**Cnot6 – CCR4-NOT transcription complex subunit 6 in Rattus norvegicus**

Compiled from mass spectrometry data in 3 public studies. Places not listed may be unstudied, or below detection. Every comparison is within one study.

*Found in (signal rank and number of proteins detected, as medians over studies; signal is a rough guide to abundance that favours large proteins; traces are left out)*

  primitive heart tube; rank 4800 of 7100 (1 study)
  INS-1E cells; rank 6400 of 10000 (1 study)

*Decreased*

  7-day myotubes vs undifferentiated myoblasts, in membrane-enriched fraction of rat L6 myoblast cell line differentiated into myotubes: 1.5-fold (n=3)